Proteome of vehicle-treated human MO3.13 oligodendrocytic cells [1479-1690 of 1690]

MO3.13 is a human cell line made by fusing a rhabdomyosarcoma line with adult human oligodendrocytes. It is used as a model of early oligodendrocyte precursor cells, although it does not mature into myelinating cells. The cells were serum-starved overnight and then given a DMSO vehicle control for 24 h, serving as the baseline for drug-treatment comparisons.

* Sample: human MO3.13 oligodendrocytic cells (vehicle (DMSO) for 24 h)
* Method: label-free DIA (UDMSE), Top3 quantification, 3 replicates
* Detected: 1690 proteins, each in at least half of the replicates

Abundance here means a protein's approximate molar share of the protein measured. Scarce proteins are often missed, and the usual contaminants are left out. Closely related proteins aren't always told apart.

Desmoplakin (DSP): 33 ppm; SAFB-like transcription modulator (SLTM): 32 ppm; Isocitrate dehydrogenase [NAD] subunit beta, mitochondrial (IDH3B): 32 ppm; EH domain-containing protein 1 (EHD1/EHD3): 32 ppm; SH3 domain-containing kinase-binding protein 1 (SH3KBP1): 32 ppm; Glycogen phosphorylase, muscle form (PYGM): 32 ppm; Replication factor C subunit 3 (RFC3): 32 ppm; Serine/threonine-protein kinase TAO2 (TAOK2/BTN3A1): 32 ppm; Core-binding factor subunit beta (CBFB): 32 ppm; Phenylalanine--tRNA ligase beta subunit (FARSB): 31 ppm; Proteasome subunit alpha type-7 (PSMA7): 31 ppm; Mitochondrial adenyl nucleotide antiporter SLC25A24 (SLC25A24): 31 ppm; Cytoplasmic FMR1-interacting protein 2 (CYFIP2): 31 ppm.
Protein S100-A9 (S100A9): 30 ppm; Striatin-3 (STRN3): 30 ppm; Putative histone H2B type 2-D (H2BC19P/H2BC20P): 30 ppm; WD repeat-containing protein 3 (WDR3): 30 ppm; Disks large homolog 2 (DLG2): 30 ppm; Hematopoietic lineage cell-specific protein (HCLS1): 29 ppm; Dynactin subunit 2 (DCTN2): 29 ppm; Quinone oxidoreductase (CRYZ): 29 ppm; Craniofacial development protein 1 (CFDP1): 29 ppm; Reticulocalbin-3 (RCN3): 29 ppm; Beta-actin-like protein 2 (ACTBL2): 29 ppm; Thioredoxin-like protein 1 (TXNL1): 29 ppm; Translation initiation factor eIF2B subunit epsilon (EIF2B5): 29 ppm.
ATP-dependent RNA helicase DHX8 (DHX8): 29 ppm; U3 small nucleolar RNA-associated protein 18 homolog (UTP18): 28 ppm; Alpha-actinin-2 (ACTN2): 28 ppm; Bridge-like lipid transfer protein family member 1 (BLTP1): 28 ppm; Neurolysin, mitochondrial (NLN): 28 ppm; Superoxide dismutase [Cu-Zn] (SOD1): 27 ppm; Transferrin receptor protein 2 (TFR2): 27 ppm; Importin subunit alpha-3 (KPNA4): 27 ppm; Large ribosomal subunit protein uL23 (RPL23A): 26 ppm; Protein unc-45 homolog B (UNC45B): 26 ppm; Proline-, glutamic acid- and leucine-rich protein 1 (PELP1): 26 ppm; Palladin (PALLD): 26 ppm; Neuronal cell adhesion molecule (NRCAM): 26 ppm.
Peptidyl-prolyl cis-trans isomerase D (PPID): 26 ppm; Nucleosome assembly protein 1-like 3 (NAP1L3): 26 ppm; RNA-binding protein 10 (RBM10): 26 ppm; 182 kDa tankyrase-1-binding protein (TNKS1BP1): 26 ppm; Nuclear pore complex protein Nup153 (NUP153): 25 ppm; Queuine tRNA-ribosyltransferase accessory subunit 2 (QTRT2): 25 ppm; Guanine nucleotide-binding protein G(s) subunit alpha isoforms short (GNAS): 25 ppm; Acetyl-CoA carboxylase 2 (ACACB): 25 ppm; DNA topoisomerase I, mitochondrial (TOP1MT): 25 ppm; Putative ribosomal protein uL13-like (RPL13AP3): 24 ppm; TBC1 domain family member 8B (TBC1D8B): 24 ppm; Mannosyl-oligosaccharide glucosidase (MOGS): 24 ppm; Dynein axonemal heavy chain 12 (DNAH12): 24 ppm.
Hepatocyte growth factor-regulated tyrosine kinase substrate (HGS): 24 ppm; Large ribosomal subunit protein uL15 (RPL27A): 24 ppm; CCR4-NOT transcription complex subunit 3 (CNOT3): 24 ppm; Tyrosine-protein phosphatase non-receptor type 2 (PTPN2): 24 ppm; Inosine-5'-monophosphate dehydrogenase 1 (IMPDH1): 24 ppm; Chromobox protein homolog 5 (CBX5): 24 ppm; CLIP-associating protein 1 (CLASP1): 24 ppm; 17S U2 SnRNP complex component HTATSF1 (HTATSF1): 24 ppm; Complement C3 (C3): 23 ppm; Nicastrin (NCSTN): 23 ppm; Proteasome subunit beta type-1 (PSMB1): 23 ppm; Small ribosomal subunit protein uS11 (RPS14): 23 ppm; Heat shock 70 kDa protein 1-like (HSPA1L): 23 ppm.
Actin-related protein 5 (ACTR5): 23 ppm; EF-hand calcium-binding domain-containing protein 3 (EFCAB3): 23 ppm; GRIP and coiled-coil domain-containing protein 2 (GCC2): 22 ppm; Ubiquitin carboxyl-terminal hydrolase 34 (USP34): 22 ppm; Coiled-coil domain-containing protein 121 (CCDC121): 22 ppm; AP-1 complex subunit mu-1 (AP1M1): 21 ppm; Sarcoplasmic/endoplasmic reticulum calcium ATPase 3 (ATP2A3): 21 ppm; Zinc finger RNA-binding protein (ZFR): 21 ppm; CD44 antigen (CD44): 21 ppm; Nucleolar complex protein 4 homolog (NOC4L): 21 ppm; Sortilin (SORT1): 21 ppm; Golgin subfamily A member 2 (GOLGA2): 21 ppm; RNA-binding protein 20 (RBM20): 21 ppm.
BUB3-interacting and GLEBS motif-containing protein ZNF207 (ZNF207): 21 ppm; Histidine--tRNA ligase, cytoplasmic (HARS1): 20 ppm; Huntingtin-interacting protein 1 (HIP1): 20 ppm; Large ribosomal subunit protein mL45 (MRPL45): 20 ppm; WD40 repeat-containing protein SMU1 (SMU1): 20 ppm; ATP-dependent 6-phosphofructokinase, platelet type (PFKP): 20 ppm; Kinesin-like protein KIF15 (KIF15): 20 ppm; Putative protein FAM10A5 (ST13P5): 20 ppm; High mobility group protein HMGI-C (HMGA2): 20 ppm; Aspartate--tRNA ligase, mitochondrial (DARS2): 20 ppm; MOB-like protein phocein (MOB4): 20 ppm; Pantothenate kinase 3 (PANK3): 19 ppm; Zinc finger protein 40 (HIVEP1): 19 ppm.
Dynein axonemal heavy chain 6 (DNAH6): 19 ppm; Tubulin--tyrosine ligase-like protein 12 (TTLL12): 19 ppm; Heat shock-related 70 kDa protein 2 (HSPA2): 19 ppm; Long-chain-fatty-acid--CoA ligase 4 (ACSL4): 18 ppm; Protein-L-isoaspartate(D-aspartate) O-methyltransferase (PCMT1): 18 ppm; Eukaryotic translation initiation factor 5B (EIF5B): 18 ppm; Catenin alpha-2 (CTNNA2): 18 ppm; Guanine nucleotide-binding protein subunit alpha-12 (GNA12): 18 ppm; Protein tweety homolog 3 (TTYH3): 18 ppm; Large neutral amino acids transporter small subunit 1 (SLC7A5): 17 ppm; ATP synthase peripheral stalk subunit b, mitochondrial (ATP5PB): 17 ppm; Prostaglandin E synthase 3 (PTGES3): 17 ppm; NADH-cytochrome b5 reductase 3 (CYB5R3): 16 ppm.
Protein transport protein Sec61 subunit beta (SEC61B): 16 ppm; Serine/threonine-protein phosphatase 4 regulatory subunit 2 (PPP4R2): 16 ppm; Myosin phosphatase Rho-interacting protein (MPRIP): 16 ppm; Striated muscle preferentially expressed protein kinase (SPEG): 16 ppm; Small acidic protein (SMAP): 15 ppm; Pericentriolar material 1 protein (PCM1): 15 ppm; Kinesin-like protein KIF2A (KIF2A): 15 ppm; Focal adhesion kinase 1 (PTK2): 15 ppm; cAMP-dependent protein kinase type I-alpha regulatory subunit (PRKAR1A): 15 ppm; Cardiomyopathy-associated protein 5 (CMYA5): 15 ppm; Actin-related protein 2/3 complex subunit 4 (ARPC4): 15 ppm; Ribosome biogenesis regulatory protein homolog (RRS1): 15 ppm; La-related protein 7 (LARP7): 15 ppm.
MAP7 domain-containing protein 1 (MAP7D1): 15 ppm; Sideroflexin-3 (SFXN3): 15 ppm; Protein DEK (DEK): 15 ppm; DNA-directed RNA polymerase II subunit RPB2 (POLR2B): 15 ppm; 17-beta-hydroxysteroid dehydrogenase type 6 (HSD17B6): 14 ppm; Chromobox protein homolog 2 (CBX2): 14 ppm; HBS1-like protein (HBS1L): 14 ppm; Zinc finger protein ubi-d4 (DPF2): 14 ppm; Cell cycle control protein 50A (TMEM30A): 14 ppm; Phosphatidylinositol transfer protein beta isoform (PITPNB): 13 ppm; DDB1- and CUL4-associated factor 13 (DCAF13): 13 ppm; Centromere protein V (CENPV): 13 ppm; Acidic leucine-rich nuclear phosphoprotein 32 family member A (ANP32A): 13 ppm.
Endoglin (ENG): 13 ppm; GrpE protein homolog 1, mitochondrial (GRPEL1): 13 ppm; Remodeling and spacing factor 1 (RSF1): 13 ppm; RING finger and SPRY domain-containing protein 1 (RSPRY1): 13 ppm; Endoribonuclease LACTB2 (LACTB2): 13 ppm; Abscission/NoCut checkpoint regulator (ZFYVE19): 13 ppm; Golgi-associated PDZ and coiled-coil motif-containing protein (GOPC): 13 ppm; Cleavage and polyadenylation specificity factor subunit 5 (NUDT21): 13 ppm; Tubulin beta-8 chain (TUBB8): 13 ppm; Cleavage and polyadenylation specificity factor subunit 2 (CPSF2): 12 ppm; Origin recognition complex subunit 1 (ORC1): 12 ppm; DCC-interacting protein 13-alpha (APPL1): 12 ppm; ER membrane protein complex subunit 2 (EMC2): 12 ppm.
Tubulin-specific chaperone C (TBCC): 12 ppm; Ubiquilin-4 (UBQLN4): 12 ppm; Macrophage migration inhibitory factor (MIF): 12 ppm; Centromere-associated protein E (CENPE): 11 ppm; Striatin (STRN): 11 ppm; Calpain-2 catalytic subunit (CAPN2): 11 ppm; RNA-binding protein 28 (RBM28): 11 ppm; Caspase-8 (CASP8): 11 ppm; Serine/threonine-protein phosphatase PP1-beta catalytic subunit (PPP1CB): 11 ppm; Junctophilin-1 (JPH1): 11 ppm; Dynamin-3 (DNM3): 11 ppm; Cleavage stimulation factor subunit 2 (CSTF2): 11 ppm; Activating signal cointegrator 1 complex subunit 3 (ASCC3): 11 ppm.
Integrin beta-2 (ITGB2): 10 ppm; Vesicle-associated membrane protein 2 (VAMP2): 10 ppm; MAGUK p55 subfamily member 2 (MPP2): 9.9 ppm; NBPF family member NBPF19 (NBPF19/NBPF11/NBPF1): 9.9 ppm; Protein HEXIM2 (HEXIM2): 9.3 ppm; Paraneoplastic antigen Ma1 (PNMA1): 9.2 ppm; Large ribosomal subunit protein eL33 (RPL35A): 8.9 ppm; U1 small nuclear ribonucleoprotein A (SNRPA): 8.9 ppm; Lipoma-preferred partner (LPP): 8.7 ppm; Calponin-1 (CNN1): 8 ppm; Pre-mRNA-splicing factor SPF27 (BCAS2): 7.8 ppm; RNA-binding protein 4B (RBM4B): 7.7 ppm; Glutaredoxin-3 (GLRX3): 7.7 ppm.
FGFR1 oncogene partner 2 (FGFR1OP2): 7.5 ppm; Periodic tryptophan protein 2 homolog (PWP2): 7.4 ppm; Cilia- and flagella-associated protein 161 (CFAP161): 7.3 ppm; Probable helicase senataxin (SETX): 7.1 ppm; T-box brain protein 1 (TBR1): 6.7 ppm; BOS complex subunit NOMO3 (NOMO3/NOMO1/NOMO2): 6.6 ppm; Protein O-glucosyltransferase 1 (POGLUT1): 6.5 ppm; E3 ubiquitin-protein ligase BRE1A (RNF20): 6.3 ppm; Cullin-2 (CUL2): 6.3 ppm; Cysteine and glycine-rich protein 1 (CSRP1): 6.2 ppm; Anamorsin (CIAPIN1): 6.2 ppm; Adenylate cyclase type 10 (ADCY10): 6 ppm; Tubulin beta chain (TUBB): 5.8 ppm.
Oxysterol-binding protein-related protein 3 (OSBPL3): 5.5 ppm; Leucine-rich repeat-containing protein 40 (LRRC40): 5.4 ppm; Testis-expressed protein 10 (TEX10): 5.2 ppm; Twinfilin-2 (TWF2/TWF1): 5.2 ppm; C-terminal-binding protein 1 (CTBP1/CTBP2): 5.1 ppm; Large ribosomal subunit protein uL1m (MRPL1): 5 ppm; 26S proteasome non-ATPase regulatory subunit 14 (PSMD14): 4.9 ppm; Large ribosomal subunit protein eL19 (RPL19): 4.8 ppm; SAP domain-containing ribonucleoprotein (SARNP): 4.2 ppm; Cyclin-dependent kinase 11B (CDK11B/CDK11A): 4.2 ppm; Retinaldehyde dehydrogenase 3 (ALDH1A3): 3.3 ppm; Myeloid-associated differentiation marker (MYADM): 2.7 ppm; Ankyrin repeat domain-containing protein 13B (ANKRD13B): 2.5 ppm.
Actin, aortic smooth muscle (ACTA2/ACTG2): 2.3 ppm; Fructose-bisphosphate aldolase B (ALDOB): 2.3 ppm; Ethanolamine-phosphate cytidylyltransferase (PCYT2): 2 ppm; Rab3 GTPase-activating protein non-catalytic subunit (RAB3GAP2): 1.9 ppm; Proline/serine-rich coiled-coil protein 1 (PSRC1): 1.8 ppm; Nuclear RNA export factor 1 (NXF1): 1.6 ppm; GTP-binding protein 4 (GTPBP4): 1.5 ppm; U3 small nucleolar RNA-associated protein 14 homolog A (UTP14A): 1.3 ppm; Coiled-coil-helix-coiled-coil-helix domain-containing protein 2 (CHCHD2/CHCHD2P9): 1.1 ppm; Small ribosomal subunit protein mS31 (MRPS31): 1.1 ppm; Mitogen-activated protein kinase 1 (MAPK1): 0.84 ppm; E3 UFM1-protein ligase 1 (UFL1): 0.77 ppm; RNA-binding Raly-like protein (RALYL): 0.69 ppm.
U2 snRNP-associated SURP motif-containing protein (U2SURP): 0.49 ppm; CDP-diacylglycerol--inositol 3-phosphatidyltransferase (CDIPT): 0.27 ppm; Unconventional myosin-Ie (MYO1E): 0.13 ppm; PEST proteolytic signal-containing nuclear protein (PCNP): 0.022 ppm.